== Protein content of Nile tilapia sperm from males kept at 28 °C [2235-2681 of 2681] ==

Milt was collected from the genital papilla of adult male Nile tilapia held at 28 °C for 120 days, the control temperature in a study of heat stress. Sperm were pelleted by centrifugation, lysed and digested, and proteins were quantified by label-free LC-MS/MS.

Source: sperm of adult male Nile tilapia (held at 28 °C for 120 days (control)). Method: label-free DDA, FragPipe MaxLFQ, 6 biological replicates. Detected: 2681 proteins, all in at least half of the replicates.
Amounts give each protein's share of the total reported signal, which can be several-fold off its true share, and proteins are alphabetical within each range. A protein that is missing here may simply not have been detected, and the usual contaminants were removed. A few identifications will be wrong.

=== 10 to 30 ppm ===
A0A669B3T1 – VWFA domain-containing protein
A0A669CAM2 – Gypsy retrotransposon integrase-like protein 1
A0A669CMG8 – Zgc:171480
A0A669CR14 – Ig-like domain-containing protein
abat – 4-aminobutyrate aminotransferase, mitochondrial
ABCA5 – Cholesterol transporter ABCA5
abhd14b – Putative protein-lysine deacylase ABHD14B
acat2 – Acetyl-CoA acetyltransferase 2
ACP1 – Low molecular weight phosphotyrosine protein phosphatase
afg1la – AFG1 like ATPase a
ankfy1 – Ankyrin repeat and FYVE domain containing 1
ankrd13c – Ankyrin repeat domain 13C
ankrd13d – Ankyrin repeat domain 13D
ano5a – Anoctamin
ap1g1 – AP-1 complex subunit gamma
APOH – Beta-2-glycoprotein 1
arl2bp – ADP-ribosylation factor-like protein 2-binding protein
atp1b2b – Sodium/potassium-transporting ATPase subunit beta
atp6v0a2b – V-type proton ATPase subunit a
atp6v1c1b – V-type proton ATPase subunit C
atp9b – Phospholipid-transporting ATPase
atpaf2 – ATP synthase mitochondrial F1 complex assembly factor 2
becn1 – Beclin-1
bet1 – BET1 homolog
birc6 – Dual E2 ubiquitin-conjugating enzyme/E3 ubiquitin-protein ligase BIRC6
BOLA1 – BolA-like protein 1
btd – Biotinidase
BTF3 – Transcription factor BTF3
capza1a – F-actin-capping protein subunit alpha
CAPZA2 – F-actin-capping protein subunit alpha
ccnyl1 – Cyclin Y-like 1
cdc23 – Cyclosome subunit 8
cdk5 – Cell division protein kinase 5
cep57 – Centrosomal protein 57
cetp – Cholesteryl ester transfer protein
chm – Rab proteins geranylgeranyltransferase component A
coq10a – Coenzyme Q10A
crip2 – Cysteine-rich protein 2
cstf3 – Cleavage stimulation factor subunit 3
cth – Cystathionine gamma-lyase
ctps1a – CTP synthase
CUL5 – Cullin-5
dbnlb – Drebrin-like b
ddah2 – DDAH family member 2, ADMA-independent
DDRGK1 – DDRGK domain-containing protein 1
dhx30 – ATP-dependent RNA helicase DHX30
dipk2ab – Divergent protein kinase domain 2Ab
dis3l2 – DIS3-like exonuclease 2
dnm2a – Dynamin-2
dpysl2b – Dihydropyrimidinase-related protein 2
drap1 – Dr1-associated corepressor
dtymk – Thymidylate kinase
DYNC1I1 – Cytoplasmic dynein 1 intermediate chain 1
ebp – EBP cholestenol delta-isomerase
edem2 – alpha-1,2-Mannosidase
efhd2 – EF-hand domain family, member D2
eif2b1 – Translation initiation factor eIF2B subunit alpha
EIF3A – Eukaryotic translation initiation factor 3 subunit A
EIF3D – Eukaryotic translation initiation factor 3 subunit D
eif3ea – Eukaryotic translation initiation factor 3 subunit E
EIF3H – Eukaryotic translation initiation factor 3 subunit H
EIF3I – Eukaryotic translation initiation factor 3 subunit I
eif4a1a – RNA helicase
eif4eb – Eukaryotic translation initiation factor 4eb
eif4g3a – Eukaryotic translation initiation factor 4 gamma 3
eif4h – Eukaryotic translation initiation factor 4H
elp4 – Elongator complex protein 4
elp5 – Elongator complex protein 5
emc2 – ER membrane protein complex subunit 2
emc6 – ER membrane protein complex subunit 6
EPPK1 – Epiplakin 1
ercc8 – DNA excision repair protein ERCC-8
erlec1 – Endoplasmic reticulum lectin
fam149b1 – Family with sequence similarity 149 member B1
fam49bb – Family with sequence similarity 49 member Bb
fam98a – Family with sequence similarity 98 member A
fbxo7 – F-box protein 7
flad1 – Bifunctional FAD diphosphatase/FAD synthase
flna – Filamin A
fyco1a – FYVE and coiled-coil domain autophagy adaptor 1
galt – Galactose-1-phosphate uridylyltransferase
gas6 – Growth arrest-specific 6
GET1 – Guided entry of tail-anchored proteins factor 1
GFM2 – Ribosome-releasing factor 2, mitochondrial
glrx3 – Glutaredoxin 3
gm2a – Ganglioside GM2 activator
GOLM1 – Golgi membrane protein 1
grhpra – Glyoxylate reductase/hydroxypyruvate reductase
gtpbp6 – Putative GTP-binding protein 6
hagh – Hydroxyacylglutathione hydrolase, mitochondrial
hat1 – Histone acetyltransferase type B catalytic subunit
hdhd2 – Haloacid dehalogenase-like hydrolase domain-containing protein 2
hdhd5 – Haloacid dehalogenase-like hydrolase domain-containing 5
hint3 – Adenosine 5'-monophosphoramidase HINT3
hmgb1b – High mobility group box 1b
hus1 – Checkpoint protein
I3JKM7 – Cilia and flagella associated protein 46
iba57 – Iron-sulfur cluster assembly factor IBA57, mitochondrial
IFT122 – Intraflagellar transport protein 122 homolog
ift140 – Intraflagellar transport 140
ift56 – Intraflagellar transport protein 56
impdh1a – Inosine-5'-monophosphate dehydrogenase
iqgap1 – IQ motif containing GTPase activating protein 1
isca2 – Iron-sulfur cluster assembly 2 homolog, mitochondrial
ITPA – Inosine triphosphate pyrophosphatase
itsn1 – Intersectin-1
kat7b – Histone acetyltransferase
KCTD15 – Potassium channel tetramerization domain containing 15
kif23 – Kinesin-like protein
kyat3 – Kynurenine--oxoglutarate transaminase 3
lg22h6orf136 – Si:ch211-215a10.4
lipia – Lipase, member Ia
lman2la – Lectin, mannose-binding 2-like a
LOC100690152 – Terpene cyclase/mutase family member
LOC100690588 – non-specific serine/threonine protein kinase
LOC100691430 – protein disulfide-isomerase
LOC100691808 – Protein tyrosine phosphatase 4A2a
LOC100692265 – Prostaglandin reductase 1
LOC100693041 – Outer dense fiber protein 2
LOC100693637 – Potassium channel tetramerization domain containing 1
LOC100695043 – Solute carrier family 41 member
LOC100695072 – SLC35A4 upstream open reading frame protein
LOC100695466 – Protein kinase C
LOC100696155 – Translocase of outer mitochondrial membrane 34
LOC100697229 – ATP-binding cassette sub-family B member 6
LOC100697613 – Elongation of very long chain fatty acids protein 6
LOC100698085 – Ubiquitin-protein ligase E3A
LOC100698352 – RNA helicase
LOC100698645 – Peptidase M20 domain containing 1, tandem duplicate 1
LOC100699397 – Glutathione S-transferase rho
LOC100699409 – 4a-hydroxytetrahydrobiopterin dehydratase
LOC100699485 – GTP-binding protein Rheb
LOC100699900 – Zona pellucida sperm-binding protein 3
LOC100699987 – Selenoprotein O
LOC100700409 – Oxysterol-binding protein
LOC100700633 – Adenylosuccinate lyase
LOC100701796 – Golgi apparatus protein 1
LOC100702212 – Dolichyl-diphosphooligosaccharide--protein glycosyltransferase subunit STT3B
LOC100702243 – Tubulin alpha 4a
LOC100702337 – Glycine cleavage system H protein
LOC100702702 – VIT domain-containing protein
LOC100705055 – U6 snRNA-associated Sm-like protein LSm3
LOC100707074 – Caveolae associated protein 2a
LOC100707124 – DnaJ homolog subfamily C member 16
LOC100708012 – Cytochrome c oxidase assembly factor 3
LOC100708259 – Cell cycle control protein
LOC100710082 – Guanine nucleotide-binding protein G(s) subunit alpha
LOC100710477 – Ras homolog gene family, member Ab
LOC100711165 – Glutathione peroxidase
LOC100711948 – Actin related protein 3
LOC102080862 – Carcinoembryonic antigen-related cell adhesion molecule 5
LOC102081444 – Alpha-mannosidase
LOC106098185 – Natterin-3-like
LOC109194248 – Glutathione S-transferase rho
LOC109194373 – Mannose-binding protein C
LOC112846198 – Intraflagellar transport protein 46 homolog
lrrc57 – Leucine-rich repeat-containing protein 57
map1lc3a – Microtubule-associated protein 1 light chain 3 alpha
MCUB – Calcium uniporter regulatory subunit MCUb
metrnla – Meteorin-like protein
MGMT – Methylated-DNA--protein-cysteine methyltransferase
minpp1b – Multiple inositol polyphosphate phosphatase 1
mix23 – Protein MIX23
mppe1 – Metallophosphoesterase 1
mrpl1 – Large ribosomal subunit protein uL1m
mrpl19 – Large ribosomal subunit protein bL19m
mrpl4 – Large ribosomal subunit protein uL4m
mrpl40 – Large ribosomal subunit protein mL40
MRPL49 – Large ribosomal subunit protein mL49
mrps10 – Small ribosomal subunit protein uS10m
mrps11 – Small ribosomal subunit protein uS11m
mrps15 – Small ribosomal subunit protein uS15m
mtpap – Mitochondrial poly(A) polymerase
mxra5a – Matrix remodeling associated 5
myh14 – Myosin-10
myl6 – Zgc:153867
naxe – NAD(P)H-hydrate epimerase
ndel1a – NudE neurodevelopment protein 1-like 1a
ndufaf3 – NADH dehydrogenase [ubiquinone] 1 alpha subcomplex assembly factor 3
ndufaf4 – NADH dehydrogenase [ubiquinone] 1 alpha subcomplex assembly factor 4
ndufaf5 – Arginine-hydroxylase NDUFAF5, mitochondrial
ndufaf6 – NADH dehydrogenase (ubiquinone) complex I, assembly factor 6
NDUFS1 – NADH-ubiquinone oxidoreductase 75 kDa subunit, mitochondrial
NMNAT3 – Nicotinamide-nucleotide adenylyltransferase
npm1a – Nucleophosmin 1a
NRBP1 – Nuclear receptor-binding protein
ntpcr – Nucleoside-triphosphatase, cancer-related
nubpl – Iron-sulfur cluster transfer protein NUBPL
nudt2 – Bis(5'-nucleosyl)-tetraphosphatase [asymmetrical]
nup214 – Nuclear pore complex protein Nup214
ovca2 – Esterase OVCA2
PAK2 – non-specific serine/threonine protein kinase
pcm1 – Pericentriolar material 1
pfdn2 – Prefoldin subunit 2
pgam5 – Serine/threonine-protein phosphatase PGAM5, mitochondrial
pigb – Mannosyltransferase
pigh – Phosphatidylinositol glycan anchor biosynthesis, class H
pign – GPI ethanolamine phosphate transferase 1
pigx – Phosphatidylinositol-glycan biosynthesis class X protein
pik3c2a – Phosphatidylinositol 4-phosphate 3-kinase C2 domain-containing subunit alpha
pik3r4 – non-specific serine/threonine protein kinase
pmm2 – Phosphomannomutase
pmpcb – Mitochondrial-processing peptidase subunit beta
pnkp – Polynucleotide kinase 3'-phosphatase
poldip2 – Polymerase delta-interacting protein 2
ppp1cab – Serine/threonine-protein phosphatase
ppp1r2 – Protein phosphatase 1, regulatory (inhibitor) subunit 2
ppp2r5a – Serine/threonine protein phosphatase 2A regulatory subunit
proza – Protein Z, vitamin K-dependent plasma glycoprotein a
psat1 – Phosphoserine aminotransferase
psen1 – Presenilin
ptgr2 – Prostaglandin reductase 2
ptpn9b – Tyrosine-protein phosphatase non-receptor type 9
qsox1 – Sulfhydryl oxidase
rab18a – small monomeric GTPase
RAB8A – small monomeric GTPase
racgap1 – Rac GTPase activating protein 1
ranbp3b – Ran-binding protein 3
rars2 – Probable arginine--tRNA ligase, mitochondrial
rcn1 – Reticulocalbin 1, EF-hand calcium binding domain
RDX – Radixin
rfc1 – Replication factor C subunit 1
rhot1a – Mitochondrial Rho GTPase
rint1 – RAD50-interacting protein 1
rmnd1 – Required for meiotic nuclear division 1 homolog
rock2a – Rho-associated protein kinase
rps10 – Ribosomal protein S10
rps28 – Small ribosomal subunit protein eS28
rttn – Rotatin
sae1 – SUMO-activating enzyme subunit 1
saysd1 – SAYSVFN motif domain containing 1
sbf1 – SET binding factor 1
scarb1 – Scavenger receptor class B member 1
scarb2a – Scavenger receptor class B, member 2a
sdf2 – Stromal cell-derived factor 2
sec22a – SEC22 homolog A, vesicle trafficking protein
sema3c – Semaphorin-3C
sephs1 – selenide, water dikinase
serhl – Serine hydrolase like
serpinc1 – Antithrombin-III
si:ch211-198n5.11 – methylcrotonoyl-CoA carboxylase
si:dkey-19e4.5 – peptidyl-tRNA hydrolase
si:dkey-29p10.4 – Si:dkey-29p10.4
slc12a2 – Solute carrier family 12 member 2
SLC44A1 – Choline transporter-like protein
slc8a2a – Solute carrier family 8 member 2a
smek1 – Serine/threonine-protein phosphatase 4 regulatory subunit 3
smim4 – Ubiquinol-cytochrome c reductase complex assembly factor 5
sms – Spermine synthase
snx12 – Sorting nexin 12
snx15 – Sorting nexin-15
sptbn2 – Spectrin beta chain
stpg1 – Sperm-tail PG-rich repeat containing 1
svip – Small VCP interacting protein
sybl1 – Vesicle-associated membrane protein 7
synj2bp – Synaptojanin-2-binding protein
tapbpl – TAP binding protein like
thyn1 – Thymocyte nuclear protein 1
tk2 – Thymidine kinase 2, mitochondrial
TMCC3 – Transmembrane and coiled-coil domain family 3
tmem147 – BOS complex subunit TMEM147
tmem230b – Transmembrane protein 230
tmem81 – Transmembrane protein 81
tnpo3 – Transportin-3
trim16 – Tripartite motif containing 16
TSFM – Elongation factor Ts, mitochondrial
twf1a – Twinfilin-1
txn2 – Thioredoxin, mitochondrial
txndc5 – Thioredoxin domain-containing protein 5
uba3 – NEDD8-activating enzyme E1 catalytic subunit
UBE2D3 – E2 ubiquitin-conjugating enzyme
ube2m – NEDD8-conjugating enzyme UBC12
ubr3 – E3 ubiquitin-protein ligase
uvrag – UV radiation resistance associated gene
vbp1 – Prefoldin subunit 3
vmp1 – Vacuole membrane protein 1
vps18 – Vacuolar protein sorting-associated protein 18 homolog
vps33a – VPS33A core subunit of CORVET and HOPS complexes
VSNL1 – Visinin-like protein 1
wdr19 – WD repeat-containing protein 19
wwox – WW domain-containing oxidoreductase
yme1l1b – ATP-dependent zinc metalloprotease YME1L1
zgc:101569 – Zgc:101569
zgc:66447 – Zgc:66447
zgc:92907 – UDP-N-acetylglucosamine transferase subunit ALG13
znrd2 – Zinc ribbon domain containing 2

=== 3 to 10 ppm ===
A0A669C2D5 – NACHT domain-containing protein
abcc4 – Cystic fibrosis transmembrane conductance regulator
adprs – ADP-ribosylhydrolase ARH3
agk – Acylglycerol kinase, mitochondrial
agtpbp1 – Cytosolic carboxypeptidase 1
AK6 – Adenylate kinase isoenzyme 6
alg1 – ALG1 chitobiosyldiphosphodolichol beta-mannosyltransferase
ankrd53 – Uncharacterized protein
anpepa – Aminopeptidase
anxa13 – Annexin
aprt – Adenine phosphoribosyltransferase
ARMC6 – Armadillo repeat containing 6
atg3 – Ubiquitin-like-conjugating enzyme ATG3
bccip – Protein BCCIP homolog
C8orf82 – Chromosome 8 open reading frame 82
calua – Calumenin a
camk1b – Calcium/calmodulin dependent protein kinase I
cep350 – Centrosomal protein 350
cep70 – Centrosomal protein of 70 kDa
cfap144 – Cilia and flagella associated protein 144
COMTD1 – Catechol-O-methyltransferase domain containing 1
cpeb1 – Cytoplasmic polyadenylation element binding protein 1a
cpn1 – Carboxypeptidase N catalytic chain
d2hgdh – D-2-hydroxyglutarate dehydrogenase, mitochondrial
dglucy – D-glutamate cyclase
dhrs9 – Dehydrogenase/reductase (SDR family) member 9
dync1h1 – Cytoplasmic dynein 1 heavy chain 1
ecsit – Evolutionarily conserved signaling intermediate in Toll pathway, mitochondrial
eif2b2 – Translation initiation factor eIF2B subunit beta
EIF3M – Eukaryotic translation initiation factor 3 subunit M
emc7b – Endoplasmic reticulum membrane protein complex subunit 7
epn2 – Epsin 2
fam234b – Family with sequence similarity 234 member B
fbxw2 – F-box/WD repeat-containing protein 2
ficd – Protein adenylyltransferase FICD
fmc1 – Protein FMC1 homolog
gdpd5b – Glycerophosphodiester phosphodiesterase domain containing 5
grk3 – G protein-coupled receptor kinase
gtpbp3 – 5-taurinomethyluridine-[tRNA] synthase subunit GTPB3, mitochondrial
hgs – Hepatocyte growth factor-regulated tyrosine kinase substrate
hprt1 – Hypoxanthine phosphoribosyltransferase
hsc70 – Heat shock cognate 70
hspa13 – Heat shock 70 kDa protein 13
hspa4b – Heat shock protein 4b
hyls1 – HYLS1 centriolar and ciliogenesis associated
I3KSH1 – Leukocyte cell-derived chemotaxin 2 like
ift81 – Intraflagellar transport protein 81 homolog
kpna1 – Importin subunit alpha
lamp1b – Lysosome-associated membrane glycoprotein 1
letm2 – Leucine zipper and EF-hand containing transmembrane protein 2
lg13h6orf118 – Translin-associated factor X-interacting protein 1 N-terminal domain-containing protein
lhpp – Phospholysine phosphohistidine inorganic pyrophosphate phosphatase
LOC100690542 – Zgc:162780
LOC100691902 – LMBR1 domain containing 2a
LOC100694407 – Myosin VAb
LOC100695275 – Dehydrogenase/reductase SDR family member 11
LOC100696561 – Ribonucleoside-diphosphate reductase
LOC100697833 – non-specific serine/threonine protein kinase
LOC100698224 – Carotenoid-cleaving dioxygenase, mitochondrial
LOC100698897 – Milk fat globule EGF and factor V/VIII domain containing a
LOC100702031 – Septin 9a
LOC100702953 – Actin-related protein 2/3 complex subunit 5
LOC100706639 – Adenylosuccinate lyase
LOC100706831 – Vesicle-fusing ATPase
LOC100708206 – RNA helicase
LOC100709624 – Arachidonate--CoA ligase
LOC100711012 – L-threonine 3-dehydrogenase, mitochondrial
LOC100711960 – Leukotriene-B(4) omega-hydroxylase 2
LOC102076353 – von Willebrand factor A domain-containing protein 5A-like
LOC106096937 – Late endosomal/lysosomal adaptor, MAPK and MTOR activator 3
LOC106098460 – Zinc finger protein 37
LOC109194292 – Hydroperoxide isomerase ALOXE3
LOC109201566 – Uncharacterized LOC109201566
LOC109202682 – G protein-coupled receptor 108
LOC112841651 – ATP-binding cassette, sub-family B (MDR/TAP), member 4
LOC112841673 – Leukocyte elastase inhibitor
mapk3 – Mitogen-activated protein kinase
mettl15 – 12S rRNA N(4)-cytidine methyltransferase METTL15
mob2a – MOB kinase activator 2a
mpst – Sulfurtransferase
mrm3a – Mitochondrial rRNA methyltransferase 3a
mrpl35 – Large ribosomal subunit protein bL35m
mrpl51 – Large ribosomal subunit protein mL51
mrpl53 – Large ribosomal subunit protein mL53
mtmr14 – Myotubularin related protein 14
naca – Nascent polypeptide-associated complex subunit alpha
nae1 – NEDD8-activating enzyme E1 regulatory subunit
nampt1 – Nicotinamide phosphoribosyltransferase
nap1l4a – Nucleosome assembly protein 1-like 4a
ndnl2 – Necdin-like 2
npm3 – Nucleophosmin/nucleoplasmin, 3
nsun4 – 5-cytosine rRNA methyltransferase NSUN4
NT5M – 5',3'-nucleotidase, mitochondrial
p4ha1a – procollagen-proline 4-dioxygenase
pcbd1 – Pterin-4-alpha-carbinolamine dehydratase
pdcd5 – Programmed cell death protein 5
pfdn6 – Prefoldin subunit 6
ppp5c – Serine/threonine-protein phosphatase
prkaa2 – Acetyl-CoA carboxylase kinase
prkci – protein kinase C
prr36b – Uncharacterized protein
ptpn12 – protein-tyrosine-phosphatase
pycr3 – Pyrroline-5-carboxylate reductase
rab27a – small monomeric GTPase
RAB31 – small monomeric GTPase
rab5b – small monomeric GTPase
rabif – Guanine nucleotide exchange factor MSS4
rbmx – RNA binding motif protein X-linked
reep3b – Receptor expression-enhancing protein
reps1 – RALBP1 associated Eps domain containing 1
riox2 – Bifunctional lysine-specific demethylase and histidyl-hydroxylase
rmdn1 – Regulator of microtubule dynamics protein 1
rpl5a – Large ribosomal subunit protein uL18
rplp2l – Large ribosomal subunit protein P2
rspry1 – Ring finger and SPRY domain containing 1
s100a10b – Protein S100
scdb – tRNA (uracil(54)-C(5))-methyltransferase
sec22bb – SEC22 homolog B, vesicle trafficking protein
senp1 – SUMO specific peptidase 1
si:dkey-5i3.5 – Uncharacterized LOC100703688
si:dkey-98f17.5 – Si:dkey-98f17.5
sil1 – Nucleotide exchange factor SIL1
slc30a7 – Zinc transporter
slc66a3 – RING-type domain-containing protein
slco3a1a – Solute carrier organic anion transporter family member
slmapb – Sarcolemma associated protein b
smpd2b – sphingomyelin phosphodiesterase
snx16 – Sorting nexin-16
spc24 – Kinetochore protein Spc24
srr – L-serine deaminase
stx18 – Syntaxin-18
tapbp.1 – TAP binding protein (tapasin), tandem duplicate 2
tekt4 – Tektin
tmem245 – Transmembrane protein 245
toe1 – Target of EGR1 protein 1
txndc17 – Thioredoxin domain-containing protein 17
txndc9 – Thioredoxin domain-containing protein 9
ugdh – UDP-glucose 6-dehydrogenase
uros – Uroporphyrinogen-III synthase
vaspb – Vasodilator-stimulated phosphoprotein
vcpkmt – Valosin containing protein lysine (K) methyltransferase
vps25 – Vacuolar protein-sorting-associated protein 25
vps36 – Vacuolar protein-sorting-associated protein 36
vps39 – VPS39 subunit of HOPS complex
vps41 – Vacuolar protein sorting-associated protein 41 homolog
vtnb – Vitronectin b
wbp2 – WW domain binding protein 2
wdr47a – WD repeat domain 47
xpo5 – Exportin-5
xxylt1 – Xyloside xylosyltransferase 1
zgc:162396 – Zgc:162396
zswim8 – Zinc finger, SWIM-type containing 8

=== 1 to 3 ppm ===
asns – Asparagine synthetase [glutamine-hydrolyzing]
atg9b – Autophagy-related protein 9
LOC100699313 – Dynamin-1-like protein
nt5dc2 – 5'-nucleotidase domain containing 2
pomk – Protein O-mannose kinase
si:dkey-178e17.1 – Solute carrier family 25 member 1
snrpa1 – Small nuclear ribonucleoprotein polypeptide A'
tagln – Transgelin
zgc:113054 – D-arabinitol 2-dehydrogenase [ribulose-forming]